**Caenorhabditis elegans bre-1, GDP-mannose 4,6 dehydratase 1**

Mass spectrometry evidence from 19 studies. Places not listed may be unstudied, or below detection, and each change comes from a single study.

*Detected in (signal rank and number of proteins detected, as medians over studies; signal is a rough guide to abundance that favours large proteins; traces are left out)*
- L4 larva: no. 860 of 6000 (1 study)
- larva: no. 880 of 3300 (1 study)
- young adult: no. 1400 of 5200 (2 studies, 1200 to 1700)
- whole animal: no. 1400 of 4700 (4 studies, 1200 to 1600)
- dauer larva: no. 1200 of 3100 (1 study)
- whole organism: no. 1600 of 4800 (4 studies, 1100 to 2200)
- whole body: no. 1800 of 5100 (6 studies, 1300 to 3200)

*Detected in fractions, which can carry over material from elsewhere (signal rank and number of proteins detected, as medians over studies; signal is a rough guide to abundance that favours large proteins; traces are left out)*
- whole-animal lysate, insoluble fraction: no. 740 of 2700 (1 study)
- whole-animal lysate, soluble fraction: no. 1000 of 4000 (1 study)

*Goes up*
- insoluble fraction of lysate from non-synchronized hsp-17 deletion Caenorhabditis elegans heated at 37 °C; added Sip1 vs no added chaperone: 2.3x (n=4)
- whole adult C. elegans worms; day 5 vs day 1 of adulthood, wild type: 2x (n=4)
- whole adult C. elegans worms; daf-2(e1370) vs wild type, both at day 15 of adulthood: 1.8x (n=4)

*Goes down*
- insoluble fraction of lysate from non-synchronized hsp-17 deletion Caenorhabditis elegans heated at 37 °C; added Hsp16.2 vs no added chaperone: 1.7x (n=4)
- whole 4-day-old adult Caenorhabditis elegans EG1285 unc-47p::GFP GABAergic reporter worms; 200 µg/mL silica nanoparticles vs water mock control: 2x (n=6)